HexCer 18:0;O2/14:0

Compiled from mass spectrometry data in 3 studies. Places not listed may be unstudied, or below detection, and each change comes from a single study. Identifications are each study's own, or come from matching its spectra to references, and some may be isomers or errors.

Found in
- blood plasma (Homo sapiens) [2 studies]
- liver (Homo sapiens) [1 study]
- urine (Homo sapiens) [1 study]
- liver (Mus musculus) [1 study]
- liver tumor (Mus musculus) [1 study]